**Hordeum vulgare A0A287PCJ8 V-type proton ATPase subunit a**

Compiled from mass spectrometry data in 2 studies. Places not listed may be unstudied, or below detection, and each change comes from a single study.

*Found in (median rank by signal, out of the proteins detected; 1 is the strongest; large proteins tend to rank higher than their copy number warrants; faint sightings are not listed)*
  root — #330 of 1900 (1 study)
  shoot — #420 of 1800 (1 study)
  root tip — #2200 of 3900 (1 study)